4-Hydroxyphenylacetic acid

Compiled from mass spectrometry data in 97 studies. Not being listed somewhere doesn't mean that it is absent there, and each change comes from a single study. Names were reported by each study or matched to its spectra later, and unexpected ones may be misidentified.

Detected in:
  blood plasma (Homo sapiens)	14 studies
  feces (Homo sapiens)	10 studies
  blood serum (Mus musculus)	9 studies
  urine (Homo sapiens)	6 studies
  feces (Mus musculus)	6 studies
  blood serum (Homo sapiens)	5 studies
  cecal contents (Mus musculus)	5 studies
  blood plasma (Mus musculus)	4 studies
  liver (Mus musculus)	3 studies
  feces (microbial community with Homo sapiens)	3 studies
  uterine fluid (Bos taurus)	2 studies
  cultured cells (Escherichia coli)	2 studies
  left ventricle (Homo sapiens)	2 studies
  cecal contents (Mus musculus with Clostridium sporogenes)	2 studies
  feces (Mus musculus with Clostridium sporogenes)	2 studies
  urine (Mus musculus)	2 studies
  colon contents (Mus musculus)	2 studies
  cultured cells (Acinetobacter johnsonii)	1 study
  cultured cells (Acinetobacter radioresistens)	1 study
  blood plasma (Bos taurus)	1 study
  skeletal muscle (Bos taurus)	1 study
  colon (Canis lupus familiaris)	1 study
  rectum (Canis lupus familiaris)	1 study
  MDCK cells (Canis lupus familiaris)	1 study
  feces (Canis lupus familiaris)	1 study
  blood plasma (Capra hircus)	1 study
  milk (Capra hircus)	1 study
  larva (Danio rerio)	1 study
  head (Drosophila melanogaster)	1 study
  feces (Felis catus)	1 study
  sputum (Homo sapiens)	1 study
  blood serum (Homo sapiens with Plasmodium falciparum)	1 study
  saliva (Homo sapiens)	1 study
  intestinal lumen (Homo sapiens)	1 study
  stool (Homo sapiens)	1 study
  cerebellum (Homo sapiens)	1 study
  inferior temporal gyrus (Homo sapiens)	1 study
  HEK293T cells (Homo sapiens)	1 study
  right ventricle (Homo sapiens)	1 study
  feces (Mus musculus with Clostridia)	1 study
  kidney (Mus musculus)	1 study
  cecal contents (Mus musculus with Bacteroides thetaiotaomicron with Clostridium sporogenes with Escherichia coli)	1 study
  cecal contents (Mus musculus with Bacteroides thetaiotaomicron with Clostridium sporogenes with Escherichia coli with Clostridioides difficile)	1 study
  cecal contents (Mus musculus with Bacteroides thetaiotaomicron with Collinsella aerofaciens with Eubacterium rectale with Parabacteroides distasonis with Edwardsiella tarda)	1 study
  cecal contents (Mus musculus with Bacteroides thetaiotaomicron with Collinsella aerofaciens with Eubacterium rectale with Parabacteroides distasonis with Edwardsiella tarda with Clostridium sporogenes)	1 study
  cecal contents (Mus musculus with Bacteroides thetaiotaomicron)	1 study
  feces (Mus musculus with Bacteroides thetaiotaomicron with Collinsella aerofaciens with Eubacterium rectale with Parabacteroides distasonis with Edwardsiella tarda)	1 study
  feces (Mus musculus with Bacteroides thetaiotaomicron with Collinsella aerofaciens with Eubacterium rectale with Parabacteroides distasonis with Edwardsiella tarda with Clostridium sporogenes)	1 study
  feces (Mus musculus with Bacteroides thetaiotaomicron)	1 study
  urine (Mus musculus with Bacteroides thetaiotaomicron with Collinsella aerofaciens with Eubacterium rectale with Parabacteroides distasonis with Edwardsiella tarda)	1 study
  urine (Mus musculus with Bacteroides thetaiotaomicron with Collinsella aerofaciens with Eubacterium rectale with Parabacteroides distasonis with Edwardsiella tarda with Clostridium sporogenes)	1 study
  urine (Mus musculus with Bacteroides thetaiotaomicron)	1 study
  urine (Mus musculus with Anaerostipes sp.)	1 study
  urine (Mus musculus with Citrobacter portucalensis)	1 study
  blood plasma (Mus musculus with Plasmodium chabaudi)	1 study
  lung (Mus musculus)	1 study
  skeletal muscle (tibialis anterior) (Mus musculus)	1 study
  skeletal muscle (upper arm) (Mus musculus)	1 study
  cecum (Mus musculus)	1 study
  cecum (Mus musculus with microbial community)	1 study
  heart ventricle (Mus musculus)	1 study
  skeletal muscle (Mus musculus)	1 study
  subcutaneous adipose tissue (Mus musculus)	1 study
  cerebral cortex (Mus musculus)	1 study
  colon mucosa (Mus musculus)	1 study
  heart (Mus musculus)	1 study
  stomach contents (Mus musculus)	1 study
  proximal small intestine contents (Mus musculus)	1 study
  distal small intestine contents (Mus musculus)	1 study
  feces (Mus musculus with Limosilactobacillus reuteri)	1 study
  rumen fluid (Ovis aries)	1 study
  cerebral cortex (Rattus norvegicus)	1 study
  blood plasma (Rattus norvegicus)	1 study
  cultured cells (Salmonella enterica)	1 study
  feces (Sus scrofa)	1 study
  feces (Sus scrofa with Escherichia coli)	1 study
  cecal contents (microbial community with Mus musculus)	1 study
  feces (microbial community with Canis lupus familiaris)	1 study

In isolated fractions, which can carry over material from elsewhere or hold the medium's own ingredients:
  cultured cells, culture medium (Acinetobacter johnsonii)	1 study
  cultured cells, culture medium (Acinetobacter radioresistens)	1 study
  HL-1 cells, culture medium (Mus musculus)	1 study

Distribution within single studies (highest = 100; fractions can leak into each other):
  Canis lupus familiaris: rectum 100, colon 32, ileum 4, duodenum 1

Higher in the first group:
  day 15 (recovery after antibiotics and bowel purge) vs baseline, on vegan diet [blood plasma of healthy adult volunteers]: 2.8× (n=10)
  convalescent COVID-19 with sustained antibodies vs healthy [blood plasma of adult humans]: 2.1× (n=17)
  24 h fasted vs fed, both saline-treated [serum of adult male mice]: 1.7× (n=4)
  moderate COVID-19 vs SARS-CoV-2 negative [serum of patients tested for SARS-CoV-2]: 1.5× (n=15)
  severe COVID-19 vs SARS-CoV-2 negative [serum of patients tested for SARS-CoV-2]: 1.6× (n=15)
  24 h after C. difficile challenge vs before challenge [cecal content of cefoperazone-treated adult C57BL/6 mice]: 8× (n=7)
  30 h after C. difficile challenge vs before challenge [cecal content of cefoperazone-treated adult C57BL/6 mice]: 4.6× (n=7)
  fldC mutant vs wild-type Clostridium sporogenes colonization [cecal contents of germ-free Swiss Webster mice mono-colonized with Clostridium sporogenes]: 18× (n=5)
  toxin-deficient C. difficile R20291 infection vs uninfected [cecal contents of gnotobiotic Swiss Webster mice colonized with B. thetaiotaomicron, C. sporogenes and E. coli]: 5.7× (n=4)
  five-member bacterial community vs germ-free [cecal contents of adult male Swiss Webster mice]: 23× (n=9)
  six-member bacterial community vs germ-free [cecal contents of adult male Swiss Webster mice]: 20× (n=9)
  conventional microbiota vs germ-free [cecal contents of adult male Swiss Webster mice]: 19× (n=3)
  Bacteroides thetaiotaomicron mono-colonization vs germ-free [cecal contents of adult male Swiss Webster mice]: 2.9× (n=4)
  36 °C vs 22 °C ambient temperature for 7 days [cecal contents of mice]: 2.2× (n=10)
  nitisinone (4 mg/L, 6 days) vs untreated [cerebrospinal fluid of Hgd-/- BALB/c mice (murine model of alkaptonuria)]: 9100× (n=7)
  ridA knockout vs wild type [Salmonella enterica cells grown in M9 minimal medium]: 1.6× (n=6)
  48 h vs 6 h of growth in BHI-R medium [anaerobic liquid cultures of Eggerthella lenta (cells and medium)]: 2.6× (n=3)
  48 h vs 6 h of growth in CHG-R medium [anaerobic liquid cultures of Eggerthella lenta (cells and medium)]: 3× (n=3)
  Crohn's disease vs non-IBD controls [human stool samples]: 2× (n=56)
  fldC mutant vs wild-type Clostridium sporogenes colonization [feces of germ-free Swiss Webster mice mono-colonized with Clostridium sporogenes]: 10× (n=5)
  six-member bacterial community vs germ-free [feces of adult male Swiss Webster mice]: 11× (n=3)
  conventional microbiota vs germ-free [feces of adult male Swiss Webster mice]: 20× (n=3)
  Bacteroides thetaiotaomicron mono-colonization vs germ-free [feces of adult male Swiss Webster mice]: 4.1× (n=4)
  age 24 months vs birth [feces of infants and young children]: 9.4× (n=40)
  6 months vs 2.5 months of age [feces of children]: 7.2× (n=192)
  Altered Schaedler Flora colonization vs germ-free [feces of adult C57BL/6 mice]: 110× (n=7)
  specific-pathogen-free microbiota vs germ-free [feces of adult C57BL/6 mice]: 39× (n=6)
  dilated cardiomyopathy vs donor, males [left ventricular myocardium of human hearts]: 6.7× (n=7)
  five-member bacterial community vs germ-free [urine of adult male Swiss Webster mice]: 1.7× (n=3)
  cows with metritis vs matched cows without metritis, on the day of metritis diagnosis [uterine fluid of Holstein dairy cows]: 40× (n=52)

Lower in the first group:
  day 9 (after antibiotics and bowel purge) vs baseline, on enteral nutrition diet [blood plasma of healthy adult volunteers]: 1.8× (n=10)
  day 9 (after antibiotics and bowel purge) vs baseline, on vegan diet [blood plasma of healthy adult volunteers]: 2× (n=10)
  enteral nutrition diet vs omnivore diet, day 5 [blood plasma of healthy adult volunteers]: 1.6× (n=9)
  ozone vs air exposure, both on normal drinking water [serum of adult male C57BL/6J mice]: 1.6× (n=8)
  129S6 vs C57BL/6J [cecal contents of male 129S6 mice fed a high-fat diet vs cecal contents of male C57BL/6J mice fed a high-fat diet]: 2.9× (n=6)
  fiber-rich vs fiber-free diet, both colonized with 14SM [cecal contents of BALB/c mice colonized with a 14-member synthetic human gut microbiota]: quantified only in 14SM fiber-free (n=4)
  amoxicillin vs vehicle [luminal contents of the colon of C57BL/6 mice]: 8.7× (n=5)
  clindamycin with placebo (days 26-28) vs baseline [feces of healthy adult domestic shorthair cats]: 16× (n=8)
  clindamycin with synbiotic (days 26-28) vs baseline [feces of healthy adult domestic shorthair cats]: 6.8× (n=8)
  clindamycin with placebo (end of 21-day treatment) vs baseline [feces of healthy adult domestic shorthair research cats]: 7.3× (n=4)
  exclusive enteral nutrition diet vs omnivore diet [stool of healthy adult volunteers]: 5.1× (n=10)
  acute 5% CCl4 (single dose) vs olive oil control [feces of mice]: 2.3× (n=6)
  30 months vs 14 months of age [feces of children]: 2× (n=146)
  MuRF1 shRNA vs scrambled shRNA, no stretch [culture medium of HL-1 atrial cardiomyocyte cells transduced with MuRF1 shRNA adenovirus vs culture medium of HL-1 atrial cardiomyocyte cells transduced with scrambled shRNA adenovirus]: 6.4× (n=6)
  MuRF1 shRNA vs scrambled shRNA, after 6 h stretch [culture medium of HL-1 atrial cardiomyocyte cells transduced with MuRF1 shRNA adenovirus vs culture medium of HL-1 atrial cardiomyocyte cells transduced with scrambled shRNA adenovirus]: 7.6× (n=6)
  MuRF1 shRNA vs scrambled shRNA, after 6 h stretch and 12 h unloading [culture medium of HL-1 atrial cardiomyocyte cells transduced with MuRF1 shRNA adenovirus vs culture medium of HL-1 atrial cardiomyocyte cells transduced with scrambled shRNA adenovirus]: 7.9× (n=6)
  amoxicillin vs vehicle [luminal contents of the stomach of C57BL/6 mice]: 6.7× (n=6)

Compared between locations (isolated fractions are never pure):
  colon vs ileum [intestinal contents of healthy adult dogs]: 19× higher (n=6)
  ileum vs duodenum [intestinal contents of healthy adult dogs]: 10× higher (n=6)